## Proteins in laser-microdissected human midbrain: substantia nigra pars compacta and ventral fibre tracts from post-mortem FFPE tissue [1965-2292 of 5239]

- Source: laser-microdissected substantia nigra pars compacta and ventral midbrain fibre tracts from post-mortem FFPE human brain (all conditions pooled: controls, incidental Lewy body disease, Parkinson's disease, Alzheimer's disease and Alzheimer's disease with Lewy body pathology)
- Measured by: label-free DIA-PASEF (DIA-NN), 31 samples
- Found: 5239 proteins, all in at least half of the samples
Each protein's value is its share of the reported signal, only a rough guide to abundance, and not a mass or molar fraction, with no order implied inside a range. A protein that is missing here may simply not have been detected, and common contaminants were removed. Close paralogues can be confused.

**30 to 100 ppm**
Symbol,Accession,Protein
AARSD1,Q9BTE6,Alanyl-tRNA editing protein Aarsd1
ACAN,P16112,Aggrecan core protein
ACIN1,Q9UKV3,Apoptotic chromatin condensation inducer in the nucleus
ACOT8,O14734,Acyl-coenzyme A thioesterase 8
ACSL3,O95573,Fatty acid CoA ligase Acsl3
ACSS1,Q9NUB1,"Acetyl-coenzyme A synthetase 2-like, mitochondrial"
ACTN2,P35609,Alpha-actinin-2
ADAP1,O75689,Arf-GAP with dual PH domain-containing protein 1
ADSL,P30566,Adenylosuccinate lyase
AGPAT3,Q9NRZ7,1-acyl-sn-glycerol-3-phosphate acyltransferase gamma
AGPAT4,Q9NRZ5,1-acyl-sn-glycerol-3-phosphate acyltransferase delta
AGPAT5,Q9NUQ2,1-acyl-sn-glycerol-3-phosphate acyltransferase epsilon
AHCYL2,Q96HN2,Adenosylhomocysteinase 3
AIDA,Q96BJ3,"Axin interactor, dorsalization-associated protein"
AK5,Q9Y6K8,Adenylate kinase isoenzyme 5
ALDH1B1,P30837,"Aldehyde dehydrogenase X, mitochondrial"
ALOX5AP,P20292,Arachidonate 5-lipoxygenase-activating protein
ANKRD63,C9JTQ0,Ankyrin repeat domain-containing protein 63
ANO3,Q9BYT9,Anoctamin-3
ANP32B,Q92688,Acidic leucine-rich nuclear phosphoprotein 32 family member B
ANXA1,P04083,Annexin A1
AP1S2,P56377,AP-1 complex subunit sigma-2
ARG1,P05089,Arginase-1
ARHGDIB,P52566,Rho GDP-dissociation inhibitor 2
ARMT1,Q9H993,Damage-control phosphatase ARMT1
ASNS,P08243,Asparagine synthetase [glutamine-hydrolyzing]
ATG7,O95352,Ubiquitin-like modifier-activating enzyme ATG7
ATOX1,O00244,Copper transport protein ATOX1
ATP5MK,Q96IX5,"ATP synthase F(0) complex subunit k, mitochondrial"
B2M,P61769,Beta-2-microglobulin
BAIAP2,Q9UQB8,BAR/IMD domain-containing adapter protein 2
BCAM,P50895,Basal cell adhesion molecule
BRSK2,Q8IWQ3,Serine/threonine-protein kinase BRSK2
BUB3,O43684,Mitotic checkpoint protein BUB3
C2CD2L,O14523,Phospholipid transfer protein C2CD2L
CACNB4,O00305,Voltage-dependent L-type calcium channel subunit beta-4
CADM1,Q9BY67,Cell adhesion molecule 1
CALD1,Q05682,Caldesmon
CALU,O43852,Calumenin
CAMKK1,Q8N5S9,Calcium/calmodulin-dependent protein kinase kinase 1
CAMKK2,Q96RR4,Calcium/calmodulin-dependent protein kinase kinase 2
CAPN5,O15484,Calpain-5
CARM1,Q86X55,Histone-arginine methyltransferase CARM1
CAVIN1,Q6NZI2,Caveolae-associated protein 1
CCAR2,Q8N163,Cell cycle and apoptosis regulator protein 2
CCS,O14618,Copper chaperone for superoxide dismutase
CD109,Q6YHK3,CD109 antigen
CD200,P41217,OX-2 membrane glycoprotein
CEP170,Q5SW79,Centrosomal protein of 170 kDa
CEP170B,Q9Y4F5,Centrosomal protein of 170 kDa protein B
CHDH,Q8NE62,"Choline dehydrogenase, mitochondrial"
CISD2,Q8N5K1,CDGSH iron-sulfur domain-containing protein 2
CLPB,Q9H078,Mitochondrial disaggregase
CLVS2,Q5SYC1,Clavesin-2
CNR1,P21554,Cannabinoid receptor 1
COMMD9,Q9P000,COMM domain-containing protein 9
COPB1,P53618,Coatomer subunit beta
COQ10B,Q9H8M1,"Coenzyme Q-binding protein COQ10 homolog B, mitochondrial"
COX7A1,P24310,"Cytochrome c oxidase subunit 7A1, mitochondrial"
CP,P00450,Ceruloplasmin
CSNK1A1,P48729,Casein kinase I isoform alpha
CSNK2B,P67870,Casein kinase II subunit beta
CSPG4,Q6UVK1,Chondroitin sulfate proteoglycan 4
CTNNA1,P35221,Catenin alpha-1
CTNND1,O60716,Catenin delta-1
CTPS1,P17812,CTP synthase 1
CUL1,Q13616,Cullin-1
CYBRD1,Q53TN4,Plasma membrane ascorbate-dependent reductase CYBRD1
DAG1,Q14118,Dystroglycan 1
DBT,P11182,"Lipoamide acyltransferase component of branched-chain alpha-keto acid dehydrogenase complex, mitochondrial"
DCTN5,Q9BTE1,Dynactin subunit 5
DCUN1D1,Q96GG9,DCN1-like protein 1
DDC,P20711,Aromatic-L-amino-acid decarboxylase
DENR,O43583,Density-regulated protein
DHRS7,Q9Y394,Dehydrogenase/reductase SDR family member 7
DHX15,O43143,ATP-dependent RNA helicase DHX15
DHX38,Q92620,Pre-mRNA-splicing factor ATP-dependent RNA helicase PRP16
DIRAS1,O95057,GTP-binding protein Di-Ras1
DNAJC11,Q9NVH1,DnaJ homolog subfamily C member 11
DNPH1,O43598,5-hydroxymethyl-dUMP N-hydrolase
DOCK3,Q8IZD9,Dedicator of cytokinesis protein 3
DOCK4,Q8N1I0,Dedicator of cytokinesis protein 4
DPP10,Q8N608,Inactive dipeptidyl peptidase 10
EEF1B2,P24534,Elongation factor 1-beta
EFHD1,Q9BUP0,EF-hand domain-containing protein D1
EFR3B,Q9Y2G0,Protein EFR3 homolog B
EIF3A,Q14152,Eukaryotic translation initiation factor 3 subunit A
EIF3B,P55884,Eukaryotic translation initiation factor 3 subunit B
EIF4A3,P38919,Eukaryotic initiation factor 4A-III
EIF4E,P06730,Eukaryotic translation initiation factor 4E
ELAVL1,Q15717,ELAV-like protein 1
ELAVL2,Q12926,ELAV-like protein 2
ELP3,Q9H9T3,Elongator complex protein 3
ERGIC1,Q969X5,Endoplasmic reticulum-Golgi intermediate compartment protein 1
ETFDH,Q16134,"Electron transfer flavoprotein-ubiquinone oxidoreductase, mitochondrial"
EWSR1,Q01844,RNA-binding protein EWS
EXOC3,O60645,Exocyst complex component 3
FAM107B,Q9H098,Protein FAM107B
FAM171A1,Q5VUB5,Protein FAM171A1
FECH,P22830,"Ferrochelatase, mitochondrial"
FGFR1OP2,Q9NVK5,FGFR1 oncogene partner 2
FN1,P02751,Fibronectin
FUBP3,Q96I24,Far upstream element-binding protein 3
GABRA1,P14867,Gamma-aminobutyric acid receptor subunit alpha-1
GABRG2,P18507,Gamma-aminobutyric acid receptor subunit gamma-2
GALE,Q14376,UDP-glucose 4-epimerase
GAS7,O60861,Growth arrest-specific protein 7
GATM,P50440,"Glycine amidinotransferase, mitochondrial"
GCLM,P48507,Glutamate--cysteine ligase regulatory subunit
GGA3,Q9NZ52,ADP-ribosylation factor-binding protein GGA3
GGH,Q92820,Gamma-glutamyl hydrolase
GHDC,Q8N2G8,GH3 domain-containing protein
GHITM,Q9H3K2,Growth hormone-inducible transmembrane protein
GIPC1,O14908,PDZ domain-containing protein GIPC1
GMPR2,Q9P2T1,GMP reductase 2
GNG4,P50150,Guanine nucleotide-binding protein G(I)/G(S)/G(O) subunit gamma-4
GRIA2,P42262,Glutamate receptor 2
GRIPAP1,Q4V328,GRIP1-associated protein 1
GRM4,Q14833,Metabotropic glutamate receptor 4
GSPT1,P15170,Eukaryotic peptide chain release factor GTP-binding subunit ERF3A
GSTZ1,O43708,Maleylacetoacetate isomerase
HACE1,Q8IYU2,E3 ubiquitin-protein ligase HACE1
HARS2,P49590,"Histidine--tRNA ligase, mitochondrial"
HEXB,P07686,Beta-hexosaminidase subunit beta
HLA-B,P01889,"HLA class I histocompatibility antigen, B alpha chain"
HNRNPAB,Q99729,Heterogeneous nuclear ribonucleoprotein A/B
HPCAL4,Q9UM19,Hippocalcin-like protein 4
HTRA1,Q92743,Serine protease HTRA1
HTT,P42858,Huntingtin
ILK,Q13418,Scaffold protein ILK
IPO9,Q96P70,Importin-9
IQGAP1,P46940,Ras GTPase-activating-like protein IQGAP1
ISCA2,Q86U28,"Iron-sulfur cluster assembly 2 homolog, mitochondrial"
ITGA2,P17301,Integrin alpha-2
ITGAV,P06756,Integrin alpha-V
ITIH4,Q14624,Inter-alpha-trypsin inhibitor heavy chain H4
ITPK1,Q13572,Inositol-tetrakisphosphate 1-kinase
ITPKB,P27987,Inositol-trisphosphate 3-kinase B
JAM2,P57087,Junctional adhesion molecule B
JUP,P14923,Junction plakoglobin
KIFBP,Q96EK5,KIF-binding protein
KLK6,Q92876,Kallikrein-6
KPNA6,O60684,Importin subunit alpha-7
LAMA5,O15230,Laminin subunit alpha-5
LGALS3,P17931,Galectin-3
LIMK1,P53667,LIM domain kinase 1
LRP1,Q07954,Prolow-density lipoprotein receptor-related protein 1
LYPLA2,O95372,Acyl-protein thioesterase 2
MCCC1,Q96RQ3,"Methylcrotonoyl-CoA carboxylase subunit alpha, mitochondrial"
MLEC,Q14165,Malectin
MLF2,Q15773,Myeloid leukemia factor 2
MLYCD,O95822,"Malonyl-CoA decarboxylase, mitochondrial"
MON2,Q7Z3U7,Protein MON2 homolog
MPC2,O95563,Mitochondrial pyruvate carrier 2
MPST,P25325,3-mercaptopyruvate sulfurtransferase
MRPL12,P52815,Large ribosomal subunit protein bL12m
MRPL15,Q9P015,Large ribosomal subunit protein uL15m
MRPL58,Q14197,Large ribosomal subunit protein mL62
MRPS34,P82930,Small ribosomal subunit protein mS34
MTARC2,Q969Z3,Mitochondrial amidoxime reducing component 2
MTHFD1L,Q6UB35,"Monofunctional C1-tetrahydrofolate synthase, mitochondrial"
MTMR9,Q96QG7,Myotubularin-related protein 9
MYL6B,P14649,Myosin light chain 6B
MYO6,Q9UM54,Unconventional myosin-VI
NAMPT,P43490,Nicotinamide phosphoribosyltransferase
NCK2,O43639,Cytoplasmic protein NCK2
NCLN,Q969V3,BOS complex subunit NCLN
NCSTN,Q92542,Nicastrin
NDUFAB1,O14561,"Acyl carrier protein, mitochondrial"
NDUFAF2,Q8N183,NADH dehydrogenase [ubiquinone] 1 alpha subcomplex assembly factor 2
NECAP2,Q9NVZ3,Adaptin ear-binding coat-associated protein 2
NF1,P21359,Neurofibromin
NID1,P14543,Nidogen-1
NLN,Q9BYT8,"Neurolysin, mitochondrial"
NLRX1,Q86UT6,NLR family member X1
NPEPL1,Q8NDH3,Probable aminopeptidase NPEPL1
NRBP2,Q9NSY0,Nuclear receptor-binding protein 2
NT5C2,P49902,Cytosolic purine 5'-nucleotidase
NUDT14,O95848,Uridine diphosphate glucose pyrophosphatase NUDT14
OPLAH,O14841,5-oxoprolinase
OPTN,Q96CV9,Optineurin
OSBP,P22059,Oxysterol-binding protein 1
OSBPL2,Q9H1P3,Oxysterol-binding protein-related protein 2
OSBPL9,Q96SU4,Oxysterol-binding protein-related protein 9
P2RY12,Q9H244,P2Y purinoceptor 12
PABPC4,Q13310,Polyadenylate-binding protein 4
PABPN1,Q86U42,Polyadenylate-binding protein 2
PACSIN2,Q9UNF0,Protein kinase C and casein kinase substrate in neurons protein 2
PCBD2,Q9H0N5,Pterin-4-alpha-carbinolamine dehydratase 2
PCSK2,P16519,Neuroendocrine convertase 2
PDE12,Q6L8Q7,"2',5'-phosphodiesterase 12"
PDK2,Q15119,"[Pyruvate dehydrogenase (acetyl-transferring)] kinase isozyme 2, mitochondrial"
PDK3,Q15120,"[Pyruvate dehydrogenase (acetyl-transferring)] kinase isozyme 3, mitochondrial"
PDPR,Q8NCN5,"Pyruvate dehydrogenase phosphatase regulatory subunit, mitochondrial"
PGRMC2,O15173,Membrane-associated progesterone receptor component 2
PHPT1,Q9NRX4,14 kDa phosphohistidine phosphatase
PICALM,Q13492,Phosphatidylinositol-binding clathrin assembly protein
PIGS,Q96S52,GPI-anchor transamidase component PIGS
PLCG1,P19174,"1-phosphatidylinositol 4,5-bisphosphate phosphodiesterase gamma-1"
PLGRKT,Q9HBL7,Plasminogen receptor (KT)
PLSCR3,Q9NRY6,Phospholipid scramblase 3
PLSCR4,Q9NRQ2,Phospholipid scramblase 4
PMPCB,O75439,Mitochondrial-processing peptidase subunit beta
PNMA8B,Q9ULN7,Paraneoplastic antigen-like protein 8B
PPM1B,O75688,Protein phosphatase 1B
PPM1F,P49593,Protein phosphatase 1F
PPM1H,Q9ULR3,Protein phosphatase 1H
PPP1R1A,Q13522,Protein phosphatase 1 regulatory subunit 1A
PPP1R2,P41236,Protein phosphatase inhibitor 2
PPP6R2,O75170,Serine/threonine-protein phosphatase 6 regulatory subunit 2
PRKAA2,P54646,5'-AMP-activated protein kinase catalytic subunit alpha-2
PRKRA,O75569,Interferon-inducible double-stranded RNA-dependent protein kinase activator A
PRPSAP1,Q14558,Phosphoribosyl pyrophosphate synthase-associated protein 1
PTGES2,Q9H7Z7,Prostaglandin E synthase 2
PTPN23,Q9H3S7,Tyrosine-protein phosphatase non-receptor type 23
PTPRA,P18433,Receptor-type tyrosine-protein phosphatase alpha
PTPRS,Q13332,Receptor-type tyrosine-protein phosphatase S
QPRT,Q15274,Nicotinate-nucleotide pyrophosphorylase [carboxylating]
RAB12,Q6IQ22,Ras-related protein Rab-12
RAB27B,O00194,Ras-related protein Rab-27B
RAB3C,Q96E17,Ras-related protein Rab-3C
RAB3GAP1,Q15042,Rab3 GTPase-activating protein catalytic subunit
RALGAPB,Q86X10,Ral GTPase-activating protein subunit beta
RBBP4,Q09028,Histone-binding protein RBBP4
RBBP9,O75884,Serine hydrolase RBBP9
RCAN1,P53805,Calcipressin-1
RCN1,Q15293,Reticulocalbin-1
RDH13,Q8NBN7,Retinol dehydrogenase 13
RMND1,Q9NWS8,Required for meiotic nuclear division protein 1 homolog
RNASET2,O00584,Ribonuclease T2
ROCK2,O75116,Rho-associated protein kinase 2
RPH3A,Q9Y2J0,Rabphilin-3A
RPL19,P84098,Large ribosomal subunit protein eL19
RSU1,Q15404,Ras suppressor protein 1
RUSF1,Q96GQ5,RUS family member 1
S100A11,P31949,Protein S100-A11
S1PR1,P21453,Sphingosine 1-phosphate receptor 1
SACS,Q9NZJ4,Sacsin
SARNP,P82979,SAP domain-containing ribonucleoprotein
SARS2,Q9NP81,"Serine--tRNA ligase, mitochondrial"
SCAI,Q8N9R8,Protein SCAI
SCAMP1,O15126,Secretory carrier-associated membrane protein 1
SCAMP3,O14828,Secretory carrier-associated membrane protein 3
SCFD1,Q8WVM8,Sec1 family domain-containing protein 1
SCP2,P22307,Sterol carrier protein 2
SDR39U1,Q9NRG7,Epimerase family protein SDR39U1
SDSL,Q96GA7,Serine dehydratase-like
SEC23A,Q15436,Protein transport protein Sec23A
SEC24C,P53992,Protein transport protein Sec24C
SH3GLB1,Q9Y371,Endophilin-B1
SH3KBP1,Q96B97,SH3 domain-containing kinase-binding protein 1
SHMT1,P34896,"Serine hydroxymethyltransferase, cytosolic"
SIK3,Q9Y2K2,Serine/threonine-protein kinase SIK3
SIRT3,Q9NTG7,"NAD-dependent protein deacetylase sirtuin-3, mitochondrial"
SLC12A5,Q9H2X9,Solute carrier family 12 member 5
SLC25A23,Q9BV35,Mitochondrial adenyl nucleotide antiporter SLC25A23
SLC25A46,Q96AG3,Mitochondrial outer membrane protein SLC25A46
SLC30A1,Q9Y6M5,Proton-coupled zinc antiporter SLC30A1
SMYD5,Q6GMV2,Protein-lysine N-trimethyltransferase SMYD5
SNAP23,O00161,Synaptosomal-associated protein 23
SNX2,O60749,Sorting nexin-2
SNX27,Q96L92,Sorting nexin-27
SNX6,Q9UNH7,Sorting nexin-6
SNX9,Q9Y5X1,Sorting nexin-9
SORBS1,Q9BX66,Sorbin and SH3 domain-containing protein 1
SPART,Q8N0X7,Spartin
SPTB,P11277,"Spectrin beta chain, erythrocytic"
SRC,P12931,Proto-oncogene tyrosine-protein kinase Src
SRGAP2,O75044,SLIT-ROBO Rho GTPase-activating protein 2
SRGAP3,O43295,SLIT-ROBO Rho GTPase-activating protein 3
SRSF10,O75494,Serine/arginine-rich splicing factor 10
SRSF2,Q01130,Serine/arginine-rich splicing factor 2
STAM,Q92783,Signal transducing adapter molecule 1
STK38L,Q9Y2H1,Serine/threonine-protein kinase 38-like
SULT1A1,P50225,Sulfotransferase 1A1
SV2C,Q496J9,Synaptic vesicle glycoprotein 2C
SYNGR2,O43760,Synaptogyrin-2
SYT5,O00445,Synaptotagmin-5
TANC1,Q9C0D5,Protein TANC1
TAOK1,Q7L7X3,Serine/threonine-protein kinase TAO1
TAPT1,Q6NXT6,Transmembrane anterior posterior transformation protein 1 homolog
TBC1D10B,Q4KMP7,TBC1 domain family member 10B
TBC1D15,Q8TC07,TBC1 domain family member 15
TIAL1,Q01085,Nucleolysin TIAR
TIMM10,P62072,Mitochondrial import inner membrane translocase subunit Tim10
TJP2,Q9UDY2,Tight junction protein 2
TMED8,Q6PL24,Protein TMED8
TMEM43,Q9BTV4,Transmembrane protein 43
TMLHE,Q9NVH6,"Trimethyllysine dioxygenase, mitochondrial"
TMPO,P42166,"Lamina-associated polypeptide 2, isoform alpha"
TNS1,Q9HBL0,Tensin-1
TNS3,Q68CZ2,Tensin-3
TPBG,Q13641,Trophoblast glycoprotein
TPH2,Q8IWU9,Tryptophan 5-hydroxylase 2
TRANK1,O15050,TPR and ankyrin repeat-containing protein 1
TSC22D4,Q9Y3Q8,TSC22 domain family protein 4
TSNAX,Q99598,Translin-associated protein X
TTC7B,Q86TV6,Tetratricopeptide repeat protein 7B
TUBG1,P23258,Tubulin gamma-1 chain
TXN2,Q99757,"Thioredoxin, mitochondrial"
TXNRD2,Q9NNW7,"Thioredoxin reductase 2, mitochondrial"
UBA5,Q9GZZ9,Ubiquitin-like modifier-activating enzyme 5
UBAP2L,Q14157,Ubiquitin-associated protein 2-like
UBE3C,Q15386,Ubiquitin-protein ligase E3C
UBFD1,O14562,Ubiquitin domain-containing protein UBFD1
UBLCP1,Q8WVY7,Ubiquitin-like domain-containing CTD phosphatase 1
UCHL5,Q9Y5K5,Ubiquitin carboxyl-terminal hydrolase isozyme L5
UFC1,Q9Y3C8,Ubiquitin-fold modifier-conjugating enzyme 1
USP7,Q93009,Ubiquitin carboxyl-terminal hydrolase 7
VAC14,Q08AM6,Protein VAC14 homolog
VPS11,Q9H270,Vacuolar protein sorting-associated protein 11 homolog
VPS13C,Q709C8,Intermembrane lipid transfer protein VPS13C
VPS28,Q9UK41,Vacuolar protein sorting-associated protein 28 homolog
VPS45,Q9NRW7,Vacuolar protein sorting-associated protein 45
VPS52,Q8N1B4,Vacuolar protein sorting-associated protein 52 homolog
VWA8,A3KMH1,von Willebrand factor A domain-containing protein 8
WASF1,Q92558,Actin-binding protein WASF1
WASHC4,Q2M389,WASH complex subunit 4
WDFY1,Q8IWB7,WD repeat and FYVE domain-containing protein 1
WDR45B,Q5MNZ6,WD repeat domain phosphoinositide-interacting protein 3
WDR47,O94967,WD repeat-containing protein 47
WDR48,Q8TAF3,WD repeat-containing protein 48
WDR54,Q9H977,WD repeat-containing protein 54
WDR77,Q9BQA1,Methylosome protein WDR77
WNK1,Q9H4A3,Serine/threonine-protein kinase WNK1
XPNPEP1,Q9NQW7,Xaa-Pro aminopeptidase 1
XPOT,O43592,Exportin-T
YARS2,Q9Y2Z4,"Tyrosine--tRNA ligase, mitochondrial"